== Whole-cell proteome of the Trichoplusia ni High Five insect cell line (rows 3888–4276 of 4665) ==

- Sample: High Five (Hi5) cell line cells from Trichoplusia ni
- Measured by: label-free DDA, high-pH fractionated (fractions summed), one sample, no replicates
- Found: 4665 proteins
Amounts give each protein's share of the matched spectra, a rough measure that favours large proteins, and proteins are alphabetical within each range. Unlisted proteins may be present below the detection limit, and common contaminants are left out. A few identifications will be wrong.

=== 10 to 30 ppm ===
Gene	Accession	Protein
LOC113491679	A0A7E5V8E8	Protein-lysine N-methyltransferase EEF2KMT-like isoform X1
LOC113491681	A0A7E5V8H5	S1 RNA-binding domain-containing protein 1
LOC113491695	A0A7E5V8L5	Protein pelota homolog
LOC113491709	A0A7E5V8N4	Filaggrin-2-like
LOC113491711	A0A7E5V8L2	Uncharacterized protein LOC113491711
LOC113491712	A0A7E5V8P5	Kelch domain-containing protein 10 homolog
LOC113491723	A0A7E5V8N3	Pre-piRNA 3'-exonuclease trimmer-like isoform X1
LOC113491726	A0A7E5V8N6	3-oxoacyl-[acyl-carrier-protein] synthase
LOC113491736	A0A7E5V8U1	Methyltransferase-like protein 5
LOC113491758	A0A7E5V8X2	Calcium release-activated calcium channel protein 1 isoform X1
LOC113491785	A0A7E5V8Y5	Probable RNA-binding protein 18
LOC113491820	A0A7E5V926	Mannosyltransferase
LOC113491858	A0A7E5V978	Protein MIS12 homolog
LOC113491887	A0A7E5V9D1	E3 ubiquitin-protein ligase
LOC113491895	A0A7E5V9E7	Phosphodiesterase
LOC113491936	A0A7E5V9I9	Evolutionarily conserved signaling intermediate in Toll pathway, mitochondrial
LOC113492157	A0A7E5VAI7	DNA-directed RNA polymerase I subunit RPA43
LOC113492165	A0A7E5VAJ9	Glutamyl-tRNA(Gln) amidotransferase subunit C, mitochondrial
LOC113492191	A0A7E5VAN0	Uncharacterized protein LOC113492191
LOC113492318	A0A7E5VBB3	Probable tyrosyl-DNA phosphodiesterase
LOC113492463	A0A7E5VBP8	WD repeat-containing protein 20 isoform X1
LOC113492470	A0A7E5VBR3	Protein preli-like
LOC113492539	A0A7E5VC03	Uncharacterized protein LOC113492539 isoform X1
LOC113492540	A0A7E5VC08	UPF0676 protein C1494.01-like
LOC113492572	A0A7E5VCA4	Uncharacterized protein LOC113492572
LOC113492578	A0A7E5VC66	Copper transport protein
LOC113492583	A0A7E5VC60	Uncharacterized protein LOC113492583
LOC113492608	A0A7E5VCF4	CRK SH3-binding GNRP
LOC113492620	A0A7E5VCG3	Zinc finger protein 622
LOC113492627	A0A7E5VCG7	Serine/threonine-protein kinase ppk5 isoform X1
LOC113492629	A0A7E5VCL8	Tyrosine-protein kinase
LOC113492648	A0A7E5VCM8	Integrator complex subunit 8
LOC113492720	A0A7E5VCW4	tRNA-uridine aminocarboxypropyltransferase 1
LOC113492756	A0A7E5VD54	Phosphatidate cytidylyltransferase, mitochondrial
LOC113492774	A0A7E5VDA3	tRNA-splicing endonuclease subunit Sen2
LOC113492786	A0A7E5VDB0	DNA 5'-3' helicase
LOC113492935	A0A7E5VDU1	Uncharacterized protein LOC113492935 isoform X1
LOC113493021	A0A7E5VEC3	Uncharacterized protein LOC113493021 isoform X1
LOC113493169	A0A7E5VER3	[histone H3]-lysine(36) N-trimethyltransferase
LOC113493174	A0A7E5VEV2	Myosin-VIIa
LOC113493199	A0A7E5VF09	TATA box-binding protein-like 1
LOC113493215	A0A7E5VF18	General transcription factor 3C polypeptide 5
LOC113493222	A0A7E5VF33	Adenomatous polyposis coli homolog
LOC113493259	A0A7E5VF81	Piezo-type mechanosensitive ion channel component isoform X1
LOC113493264	A0A7E5VFD9	GATOR complex protein WDR59
LOC113493305	A0A7E5VFG0	Growth hormone-inducible transmembrane protein-like
LOC113493317	A0A7E5VFH6	Mitochondrial import inner membrane translocase subunit Tim21
LOC113493458	A0A7E5VG84	Activating signal cointegrator 1 complex subunit 1
LOC113493468	A0A7E5VG97	RNA helicase
LOC113493469	A0A7E5VG51	Conserved oligomeric Golgi complex subunit 6
LOC113493497	A0A7E5VGC7	5'-AMP-activated protein kinase subunit gamma-2-like
LOC113493520	A0A7E5VGB6	Broad-complex core protein isoforms 1/2/3/4/5-like
LOC113493524	A0A7E5VGC2	COMM domain-containing protein 2-like
LOC113493543	A0A7E5VGE4	Microsomal glutathione S-transferase 1
LOC113493668	A0A7E5VGT0	non-specific serine/threonine protein kinase
LOC113493694	A0A7E5VGP5	Protein FAM102A
LOC113493744	A0A7E5VGU7	Cyclin-L1-like
LOC113493747	A0A7E5VGV2	Reticulon-4-interacting protein 1, mitochondrial-like
LOC113493785	A0A7E5VH13	BTB/POZ domain-containing protein 2-like
LOC113493800	A0A7E5VH31	m7GpppN-mRNA hydrolase
LOC113493803	A0A7E5VHE4	Syntaxin-18
LOC113493841	A0A7E5VH65	KH homology domain-containing protein 4
LOC113493964	A0A7E5VHM8	HECT-type E3 ubiquitin transferase
LOC113494070	A0A7E5VI54	Uncharacterized protein LOC113494070
LOC113494204	A0A7E5VJ52	ubiquitinyl hydrolase 1
LOC113494212	A0A7E5VIY6	Ras-responsive element-binding protein 1-like
LOC113494233	A0A7E5VJ24	Uncharacterized protein LOC113494233 isoform X1
LOC113494259	A0A7E5VJE1	CCAAT/enhancer-binding protein gamma
LOC113494284	A0A7E5VJI4	ceramide glucosyltransferase
LOC113494411	A0A7E5VJR4	LIM domain kinase 1
LOC113494415	A0A7E5VJS7	Hexosyltransferase
LOC113494455	A0A7E5VJX8	Uncharacterized protein LOC113494455
LOC113494480	A0A7E5VK47	Coiled-coil domain-containing protein 28A
LOC113494520	A0A7E5VK76	Ubiquitin carboxyl-terminal hydrolase 39
LOC113494528	A0A7E5VK86	Stress-activated map kinase-interacting protein 1
LOC113494531	A0A7E5VK67	Nucleoredoxin-like
LOC113494553	A0A7E5VKC3	Histone-lysine N-methyltransferase ASHR1
LOC113494612	A0A7E5VKI8	Protein vav
LOC113494623	A0A7E5VKN1	Folylpolyglutamate synthase
LOC113494624	A0A7E5VKM4	Nucleolar complex protein 4 homolog B
LOC113494670	A0A7E5VKN0	Uncharacterized protein LOC113494670
LOC113494678	A0A7E5VL16	U3 small nucleolar ribonucleoprotein protein IMP4
LOC113494695	A0A7E5VKW2	E3 ubiquitin-protein ligase CHIP
LOC113494751	A0A7E5VKZ5	Cryptochrome-1
LOC113494755	A0A7E5VKZ9	Apyrase
LOC113494773	A0A7E5VLG3	Histone acetyltransferase
LOC113494775	A0A7E5VL28	Protein CLEC16A homolog isoform X1
LOC113494873	A0A7E5VLH1	WD repeat domain phosphoinositide-interacting protein 2 isoform X1
LOC113494954	A0A7E5VLY1	ABC transporter G family member 20 isoform X1
LOC113494958	A0A7E5VM79	Biorientation of chromosomes in cell division protein 1-like 1 isoform X1
LOC113494971	A0A7E5VM97	receptor protein-tyrosine kinase
LOC113494978	A0A7E5VM15	Rab-like protein 3
LOC113494983	A0A7E5VMB3	Zinc finger protein 436-like isoform X1
LOC113494999	A0A7E5VM16	deoxyribose-phosphate aldolase
LOC113495047	A0A7E5VMA3	Importin-13
LOC113495053	A0A7E5VMA0	Vacuolar protein sorting-associated protein VTA1 homolog
LOC113495152	A0A7E5VMM7	G protein-coupled receptor kinase
LOC113495170	A0A7E5VMM5	Uncharacterized protein LOC113495170
LOC113495245	A0A7E5VMY5	NAD(P)H-hydrate epimerase
LOC113495268	A0A7E5VN32	Uncharacterized protein LOC113495268
LOC113495281	A0A7E5VN40	BTB/POZ domain-containing protein KCTD9-like
LOC113495292	A0A7E5VNA4	N(6)-L-threonylcarbamoyladenine synthase
LOC113495299	A0A7E5VN82	snRNA-activating protein complex subunit 4
LOC113495300	A0A7E5VNM9	DNA mismatch repair protein Mlh1
LOC113495548	A0A7E5VP94	Glycosyltransferase family 92 protein
LOC113495574	A0A7E5VPC1	Poly(A) RNA polymerase, mitochondrial-like isoform X1
LOC113495577	A0A7E5VP93	Multiple C2 and transmembrane domain-containing protein-like isoform X1
LOC113495581	A0A7E5VPD4	Gamma-tubulin complex component 6
LOC113495593	A0A7E5VPD1	Inositol-tetrakisphosphate 1-kinase
LOC113495624	A0A7E5VPN6	Uncharacterized protein LOC113495624 isoform X1
LOC113495680	A0A7E5VPU5	aralkylamine N-acetyltransferase
LOC113495712	A0A7E5VQ46	Vacuolar protein sorting-associated protein 8 homolog
LOC113495719	A0A7E5VQ18	Uncharacterized protein LOC113495719
LOC113495778	A0A7E5VQE5	Uncharacterized protein LOC113495778 isoform X1
LOC113495790	A0A7E5VQC8	U6 snRNA phosphodiesterase
LOC113495806	A0A7E5VQY9	DNA repair protein REV1
LOC113495819	A0A7E5VQL2	Leucine-rich repeat-containing protein 15-like
LOC113495823	A0A7E5VQL8	4-coumarate--CoA ligase 1-like
LOC113495943	A0A7E5VR41	Serine/arginine repetitive matrix protein 1
LOC113496073	A0A7E5VRI1	RUS1 family protein C16orf58 homolog
LOC113496196	A0A7E5VS67	Transcriptional activator protein Pur-beta isoform X1
LOC113496207	A0A7E5VS25	Neuralized-like protein 4 isoform X1
LOC113496243	A0A7E5VS87	Inhibin beta B chain
LOC113496308	A0A7E5VSM0	Sex determination protein fruitless-like isoform X1
LOC113496339	A0A7E5VSN2	WD repeat-containing protein 44
LOC113496353	A0A7E5VT55	RUN and FYVE domain-containing protein 2-like isoform X1
LOC113496376	A0A7E5VSU2	ATPase family AAA domain-containing protein 5-like
LOC113496399	A0A7E5VSW0	Monocarboxylate transporter 12-B
LOC113496400	A0A7E5VSS2	Uncharacterized protein LOC113496400
LOC113496420	A0A7E5VSU7	Serine/threonine-protein kinase greatwall
LOC113496446	A0A7E5VT40	Rho GTPase-activating protein conundrum isoform X1
LOC113496488	A0A7E5VT57	Integrator complex subunit 6
LOC113496538	A0A7E5VTD0	Integral membrane protein GPR155
LOC113496562	A0A7E5VTN1	Snurportin-1
LOC113496573	A0A7E5VTH3	Peripheral plasma membrane protein CASK isoform X1
LOC113496650	A0A7E5VTY6	DNA-directed RNA polymerase III subunit
LOC113496802	A0A7E5VUD9	Peroxidase-like isoform X1
LOC113496823	A0A7E5VV27	Queuine tRNA-ribosyltransferase accessory subunit 2
LOC113496836	A0A7E5VUH8	Transmembrane emp24 domain-containing protein 3
LOC113496932	A0A7E5VV36	Lysine-specific demethylase 6A isoform X1
LOC113496939	A0A7E5VUY1	Uncharacterized protein LOC113496939
LOC113496981	A0A7E5VVA0	RING finger and transmembrane domain-containing protein 2 isoform X1
LOC113496992	A0A7E5VV49	Dual specificity protein phosphatase
LOC113497132	A0A7E5VVF2	Uncharacterized protein LOC113497132
LOC113497180	A0A7E5VVM7	WASH complex subunit 3 isoform X1
LOC113497227	A0A7E5VVW3	Non-structural maintenance of chromosomes element 3 homolog
LOC113497240	A0A7E5VW49	Etoposide-induced protein 2.4 homolog
LOC113497310	A0A7E5VW98	RING-type E3 ubiquitin transferase
LOC113497332	A0A7E5VWC8	WD repeat and FYVE domain-containing protein 3 isoform X1
LOC113497369	A0A7E5VWJ1	Kelch domain-containing protein 3
LOC113497393	A0A7E5VWL9	Histone acetyltransferase
LOC113497433	A0A7E5VXD9	Centromere-associated protein E-like
LOC113497464	A0A7E5VX11	Mitochondrial thiamine pyrophosphate carrier-like
LOC113497491	A0A7E5VWZ4	Uncharacterized protein LOC113497491
LOC113497495	A0A7E5VWZ9	Nucleoside diphosphate-linked moiety X motif 8-like
LOC113497566	A0A7E5VXF3	DNA replication complex GINS protein PSF1
LOC113497610	A0A7E5VXE4	N-acyl-aliphatic-L-amino acid amidohydrolase
LOC113497856	A0A7E5VYJ8	TBC1 domain family member 14-like
LOC113497857	A0A7E5VYK7	Regulator of MON1-CCZ1 complex
LOC113497886	A0A7E5VZD4	Uncharacterized protein LOC113497886
LOC113497981	A0A7E5VZ81	Guanine nucleotide-binding protein subunit gamma-1
LOC113497987	A0A7E5VZ86	THAP domain-containing protein 1-like isoform X1
LOC113498018	A0A7E5VZI4	Cell division cycle protein 20 homolog
LOC113498071	A0A7E5VZK8	ankyrin-2-like
LOC113498076	A0A7E5VZL8	Uncharacterized protein LOC113498076
LOC113498082	A0A7E5VZN9	Nuclear protein MDM1
LOC113498176	A0A7E5VZZ7	Acidic repeat-containing protein
LOC113498258	A0A7E5W120	Uncharacterized protein LOC113498258
LOC113498293	A0A7E5W0B9	Cullin-5
LOC113498299	A0A7E5W0L1	protein-synthesizing GTPase
LOC113498355	A0A7E5W1I9	Organic cation transporter protein isoform X1
LOC113498426	A0A7E5W1N7	Serine/threonine-protein kinase unc-51
LOC113498456	A0A7E5W1U3	Uncharacterized protein LOC113498456
LOC113498458	A0A7E5W0W0	P protein-like isoform X1
LOC113498482	A0A7E5W0Z3	DNA repair protein RAD51 homolog
LOC113498500	A0A7E5W124	Acetyl-coenzyme A transporter 1
LOC113498523	A0A7E5W153	Choline/ethanolamine kinase isoform X1
LOC113498526	A0A7E5W248	NFX1-type zinc finger-containing protein 1-like
LOC113498533	A0A7E5W178	Transmembrane protein 120 homolog isoform X1
LOC113498595	A0A7E5W1S6	Zinc finger protein 665
LOC113498611	A0A7E5W1J2	Uncharacterized protein LOC113498611
LOC113498628	A0A7E5W1M5	Zinc finger HIT domain-containing protein 3
LOC113498640	A0A7E5W1Z1	WD repeat-containing protein 37
LOC113498641	A0A7E5W1M6	Transcriptional adapter
LOC113498680	A0A7E5W1U6	Tigger transposable element-derived protein 4-like
LOC113498773	A0A7E5W2I4	Epidermal cell surface receptor
LOC113498791	A0A7E5W2J9	Tau-tubulin kinase homolog Asator
LOC113498842	A0A7E5W3A3	ATP-dependent Clp protease proteolytic subunit
LOC113498880	A0A7E5W2I5	CXXC-type zinc finger protein 1
LOC113498910	A0A7E5W377	Fibrosin-1-like protein isoform X1
LOC113498917	A0A7E5W2X7	Polypeptide N-acetylgalactosaminyltransferase
LOC113498930	A0A7E5W3B7	N-acylneuraminate-9-phosphatase
LOC113498990	A0A7E5W387	Fatty acyl-CoA reductase
LOC113499031	A0A7E5W3S4	Transforming growth factor beta-1-induced transcript 1 protein
LOC113499043	A0A7E5W3G5	Probable G-protein coupled receptor Mth-like 5
LOC113499159	A0A7E5W4A8	Probable cytochrome P450 305a1
LOC113499169	A0A7E5W519	DNA mismatch repair protein
LOC113499201	A0A7E5W404	Large ribosomal subunit protein mL54
LOC113499311	A0A7E5W4E4	Mitochondrial import inner membrane translocase subunit tim16
LOC113499332	A0A7E5W4L7	Fucosyltransferase
LOC113499480	A0A7E5W569	DE-cadherin isoform X1
LOC113499556	A0A7E5W5W1	Retinol dehydrogenase 14-like
LOC113499563	A0A7E5W5C4	Hexosyltransferase
LOC113499597	A0A7E5W5K5	PAT complex subunit CCDC47
LOC113499600	A0A7E5W5J5	Chromatin-remodeling ATPase INO80
LOC113499627	A0A7E5W6V7	Regucalcin
LOC113499657	A0A7E5W5P7	UDP-glucuronosyltransferase
LOC113499715	A0A7E5W625	Deformed epidermal autoregulatory factor 1-like
LOC113499723	A0A7E5W6H1	Adenosine 3'-phospho 5'-phosphosulfate transporter 1
LOC113499801	A0A7E5W7B8	Syntaxin-binding protein 5 isoform X1
LOC113499815	A0A7E5W6B9	NEDD4 family-interacting protein 1-like isoform X1
LOC113499817	A0A7E5W6M3	RNA helicase
LOC113499825	A0A7E5W696	histone acetyltransferase
LOC113499856	A0A7E5W6I9	Differentially expressed in FDCP 8 homolog
LOC113499902	A0A7E5W719	NEDD8 ultimate buster 1-like isoform X1
LOC113499926	A0A7E5W7X8	Telomere length and silencing protein 1 homolog
LOC113499958	A0A7E5W796	Uncharacterized protein LOC113499958 isoform X1
LOC113499962	A0A7E5W7A1	WD repeat domain phosphoinositide-interacting protein 4-like
LOC113499992	A0A7E5W710	Sec1 family domain-containing protein 2-like
LOC113500097	A0A7E5W7H3	Uncharacterized protein LOC113500097 isoform X1
LOC113500131	A0A7E5W7L1	Gastric triacylglycerol lipase-like
LOC113500357	A0A7E5W8X2	RNA-binding protein 41-like
LOC113500413	A0A7E5W928	Myc box-dependent-interacting protein 1 isoform X1
LOC113500447	A0A7E5W8P3	Protein FAM57A
LOC113500457	A0A7E5W8T9	Origin recognition complex subunit 2
LOC113500512	A0A7E5W9I1	5-aminolevulinate synthase
LOC113500524	A0A7E5W925	Max-like protein X
LOC113500561	A0A7E5W987	Protein spindle-F
LOC113500667	A0A7E5WAW3	ATP-dependent (S)-NAD(P)H-hydrate dehydratase
LOC113500764	A0A7E5WAI3	Uncharacterized protein LOC113500764
LOC113500894	A0A7E5WB08	Uncharacterized protein LOC113500894
LOC113500895	A0A7E5WA88	Protein FAM76A isoform X1
LOC113500940	A0A7E5WAF0	Zinc finger protein 91-like isoform X1
LOC113500973	A0A7E5WC45	Anaphase-promoting complex subunit 5
LOC113501025	A0A7E5WBK5	Uncharacterized protein LOC113501025
LOC113501051	A0A7E5WAV7	Ubiquitin domain-containing protein UBFD1-like
LOC113501108	A0A7E5WBZ9	Late endosomal/lysosomal adaptor and MAPK and MTOR activator 5
LOC113501218	A0A7E5WBM6	Inactive hydroxysteroid dehydrogenase-like protein 1
LOC113501253	A0A7E5WD80	Phosphatidylserine synthase
LOC113501282	A0A7E5WC05	Transmembrane protein 164-like
LOC113501298	A0A7E5WBU9	Calcium and integrin-binding protein 1-like
LOC113501418	A0A7E5WC91	E3 ubiquitin-protein ligase listerin
LOC113501467	A0A7E5WE28	Epoxide hydrolase
LOC113501477	A0A7E5WCR7	MARVEL domain-containing protein 1-like
LOC113501478	A0A7E5WCJ5	Mitochondrial uncoupling protein Bmcp
LOC113501479	A0A7E5WCJ3	CKLF-like MARVEL transmembrane domain-containing protein 4
LOC113501487	A0A7E5WCK8	peptidylprolyl isomerase
LOC113501506	A0A7E5WCN4	Barrier-to-autointegration factor-like protein
LOC113501519	A0A7E5WDJ6	Protein phosphatase 1L
LOC113501547	A0A7E5WDN2	Nuclear factor of activated T-cells 5 isoform X1
LOC113501562	A0A7E5WD20	E3 ubiquitin-protein ligase
LOC113501566	A0A7E5WCY0	WD repeat-containing protein 82
LOC113501636	A0A7E5WD65	Protein halfway
LOC113501677	A0A7E5WEU0	Uncharacterized protein LOC113501677
LOC113501710	A0A7E5WDB8	Protein patched
LOC113501728	A0A7E5WE65	Mediator of RNA polymerase II transcription subunit 27
LOC113501748	A0A7E5WF29	Uncharacterized protein LOC113501748
LOC113501778	A0A7E5WF89	Nucleoside diphosphate kinase 7-like
LOC113501791	A0A7E5WDU1	Moesin/ezrin/radixin homolog 1
LOC113501819	A0A7E5WFG9	Intraflagellar transport protein 74 homolog
LOC113501851	A0A7E5WE49	Oxysterol-binding protein
LOC113501873	A0A7E5WE46	Uncharacterized protein LOC113501873
LOC113501875	A0A7E5WE82	Lipid droplet-associated hydrolase
LOC113501900	A0A7E5WFU5	Low-density lipoprotein receptor-related protein 6
LOC113501943	A0A7E5WEE2	Trans-1,2-dihydrobenzene-1,2-diol dehydrogenase
LOC113501988	A0A7E5WEL4	Amyloid protein-binding protein 2
LOC113502186	A0A7E5WG79	Nicotinate phosphoribosyltransferase
LOC113502263	A0A7E5WFS9	Codanin-1
LOC113502316	A0A7E5WHK1	Coiled-coil domain-containing protein 51-like isoform X1
LOC113502330	A0A7E5WG38	Calcyphosin-like protein isoform X1
LOC113502344	A0A7E5WG60	Uncharacterized protein LOC113502344
LOC113502410	A0A7E5WGD7	Uncharacterized protein LOC113502410
LOC113502725	A0A7E5WIL9	Methylcytosine dioxygenase TET
LOC113502758	A0A7E5WIR9	Uncharacterized protein LOC113502758 isoform X1
LOC113502768	A0A7E5WJD8	Threonylcarbamoyl-AMP synthase
LOC113502774	A0A7E5WHS5	10-formyltetrahydrofolate dehydrogenase
LOC113502813	A0A7E5WI02	DnaJ homolog subfamily C member 30-like
LOC113502825	A0A7E5WI26	TIMELESS-interacting protein
LOC113502826	A0A7E5WJN8	Homocysteine-responsive endoplasmic reticulum-resident ubiquitin-like domain member 2 protein
LOC113502833	A0A7E5WI43	Uncharacterized protein LOC113502833
LOC113502856	A0A7E5WJ88	Cellular tumor antigen p53
LOC113502904	A0A7E5WID5	Uncharacterized protein LOC113502904
LOC113502912	A0A7E5WI68	Ribonuclease P protein subunit p29
LOC113502933	A0A7E5WIG9	Peptidoglycan-recognition protein
LOC113502945	A0A7E5WIH5	Protein cereblon
LOC113502956	A0A7E5WK64	[histone H4]-lysine(20) N-methyltransferase
LOC113503030	A0A7E5WIT1	CCR4-NOT transcription complex subunit 10
LOC113503031	A0A7E5WJW6	Methyltransferase HEMK2
LOC113503060	A0A7E5WIR3	STAGA complex 65 subunit gamma-like
LOC113503179	A0A7E5WL10	Centromere protein J
LOC113503185	A0A7E5WJA7	Syntaxin-6
LOC113503188	A0A7E5WJ70	GPI transamidase component PIG-S isoform X1
LOC113503195	A0A7E5WJ97	Major heat shock 70 kDa protein Ab-like
LOC113503316	A0A7E5WLH0	Ras GTPase-activating protein 1
LOC113503369	A0A7E5WK37	Protein AF-9-like
LOC113503370	A0A7E5WJU6	Trichohyalin-like
LOC113503482	A0A7E5WKR1	Histone-lysine N-methyltransferase ash1
LOC113503527	A0A7E5WKZ1	furin
LOC113503547	A0A7E5WML4	Uncharacterized protein LOC113503547
LOC113503549	A0A7E5WL12	Uncharacterized protein LOC113503549
LOC113503569	A0A7E5WL32	RecQ-like DNA helicase BLM
LOC113503583	A0A7E5WM59	DET1 homolog
LOC113503606	A0A7E5WL38	Uncharacterized protein LOC113503606
LOC113503653	A0A7E5WMY6	Breast cancer metastasis-suppressor 1-like protein
LOC113503676	A0A7E5WME4	Uncharacterized protein LOC113503676 isoform X1
LOC113503741	A0A7E5WLQ5	Peroxisomal membrane protein PEX16
LOC113503820	A0A7E5WMU5	Tonsoku-like protein
LOC113504119	A0A7E5WMT3	Gamma-glutamylcyclotransferase family protein
LOC113504227	A0A7E5WND8	Protein KTI12 homolog
LOC113504296	A0A7E5WNS9	Amino acid transporter AVT1D-like
LOC113504314	A0A7E5WNP7	Uncharacterized protein LOC113504314
LOC113504316	A0A7E5WNQ2	Uncharacterized protein LOC113504316
LOC113504449	A0A7E5WP52	Germinal-center associated nuclear protein
LOC113504535	A0A7E5WPI2	Josephin-2
LOC113504539	A0A7E5WPI7	non-specific serine/threonine protein kinase
LOC113504543	A0A7E5WPJ6	TRPL translocation defect protein 14 isoform X1
LOC113504579	A0A7E5WPR0	allantoinase
LOC113504596	A0A7E5WR06	Protein downstream neighbor of son homolog
LOC113504622	A0A7E5WPZ2	Guanylate cyclase
LOC113504724	A0A7E5WQB2	ETS translocation variant 1-like isoform X1
LOC113504734	A0A7E5WQD1	Transmembrane protein 245-like isoform X1
LOC113504767	A0A7E5WQH4	CDAN1-interacting nuclease 1
LOC113504802	A0A7E5WQZ3	Patj homolog
LOC113504814	A0A7E5WRZ4	BTB/POZ domain-containing protein KCTD3-like isoform X1
LOC113504864	A0A7E5WSL3	RNA polymerase II degradation factor 1-like isoform X1
LOC113504884	A0A7E5WR46	Uncharacterized protein LOC113504884
LOC113504967	A0A7E5WRA0	Peroxisomal ATPase PEX6
LOC113504974	A0A7E5WR91	DNA-directed RNA polymerase II subunit RPB3
LOC113505082	A0A7E5WTB1	Seipin
LOC113505127	A0A7E5WRV6	PAN2-PAN3 deadenylation complex subunit PAN3
LOC113505231	A0A7E5WST7	peptidylprolyl isomerase
LOC113505258	A0A7E5WTS2	WD repeat-containing protein 89
LOC113505303	A0A7E5WT18	Mitochondrial potassium channel ATP-binding subunit
LOC113505329	A0A7E5WSH6	Uroporphyrinogen-III synthase
LOC113505370	A0A7E5WT71	Protein NDRG3-like isoform X1
LOC113505375	A0A7E5WU95	Arginine/serine-rich protein PNISR-like
LOC113505383	A0A7E5WTE9	Protein artichoke-like
LOC113505446	A0A7E5WUH7	Zinc finger protein 540-like isoform X2
LOC113505500	A0A7E5WV59	Neurotrimin-like
LOC113505527	A0A7E5WTF1	Uncharacterized protein LOC113505527 isoform X1
LOC113505708	A0A7E5WVX7	Zinc finger protein 62-like
LOC113505786	A0A7E5WVT7	Transmembrane and ubiquitin-like domain-containing protein 1
LOC113505850	A0A7E5WW28	Sialomucin core protein 24-like
LOC113506128	A0A7E5WX81	WD repeat-containing protein 47-like isoform X1
LOC113506229	A0A7E5WXI4	SH3 domain-binding protein 5-like
LOC113506234	A0A7E5WX58	Kinase
LOC113506264	A0A7E5WWM1	hydroxymethylglutaryl-CoA lyase
LOC113506426	A0A7E5WW68	Transmembrane protein 161B
LOC113506453	A0A7E5WW79	Methyltransferase-like protein 13
LOC113506517	A0A7E5WWC5	calcium-independent phospholipase A2-gamma-like
LOC113506521	A0A7E5WXC1	GATA zinc finger domain-containing protein 1
LOC113506575	A0A7E5WY45	Uncharacterized protein LOC113506575
LOC113506704	A0A7E5WWV8	CCA tRNA nucleotidyltransferase 1, mitochondrial-like
LOC113506743	A0A7E5WYP3	F-box only protein 11
LOC113506837	A0A7E5WYC6	Protein phosphatase 1 regulatory subunit 14B-like
LOC113506912	A0A7E5WXI2	TBC1 domain family member 24 isoform X1
LOC113506980	A0A7E5WXR0	Tectonin beta-propeller repeat-containing protein
LOC113507012	A0A7E5WXU7	Facilitated trehalose transporter Tret1-like
LOC113507133	A0A7E5WZ85	Probable serine incorporator isoform X1
LOC113507181	A0A7E5WY99	baculoviral IAP repeat-containing protein 6-like
LOC113507241	A0A7E5X0B4	Zinc finger protein 91-like
LOC113507270	A0A7E5X0I7	Protein DENND6A-like
LOC113507303	A0A7E5X0H9	diacylglycerol cholinephosphotransferase
LOC113507309	A0A7E5WZU5	Balbiani ring protein 3-like isoform X1
LOC113507326	A0A7E5X0P2	Uncharacterized protein LOC113507326
LOC113507556	A0A7E5X0K0	Tetratricopeptide repeat protein 19 homolog, mitochondrial-like
LOC113507561	A0A7E5X157	non-specific serine/threonine protein kinase
LOC113507610	A0A7E5X1B3	Uncharacterized protein LOC113507610 isoform X1
LOC113507697	A0A7E5WZW8	Transcriptional adapter 1-like
LOC113508013	A0A7E5X2T4	DnaJ homolog subfamily B member 6 isoform X1
LOC113508026	A0A7E5X2W2	Uncharacterized protein LOC113508026
LOC113508295	A0A7E5X305	Mitochondrial ornithine transporter 1
LOC113508314	A0A7E5X3R9	Coiled-coil domain-containing protein 22 homolog
LOC113508552	A0A7E5X4Z3	protein-tyrosine-phosphatase
LOC113508558	A0A7E5X2P7	Large ribosomal subunit protein mL64
LOC113508578	A0A7E5X2S7	Phospholipid-transporting ATPase
LOC113508655	A0A7E5X4W7	Mediator of RNA polymerase II transcription subunit 13
LOC113508734	A0A7E5X333	Trehalase
LOC113508763	A0A7E5X350	Rabenosyn-5
LOC113508766	A0A7E5X5C0	Protein HIRA
LOC113508767	A0A7E5X4Q1	Uncharacterized protein LOC113508767
LOC113508799	A0A7E5X5A3	Kinesin-like protein unc-104
LOC113508864	A0A7E5X528	Mitochondrial ribosome-associated GTPase 2
LOC113508923	A0A7E5X596	COMM domain-containing protein 5
LOC113508939	A0A7E5X406	Adenosine 5'-monophosphoramidase HINT3
LOC113508947	A0A7E5X411	Leishmanolysin-like peptidase
LOC113508997	A0A7E5X488	Uncharacterized protein LOC113508997
LOC113509014	A0A7E5X5L1	Cyclin G
LOC113509036	A0A7E5X5Z6	Uncharacterized protein LOC113509036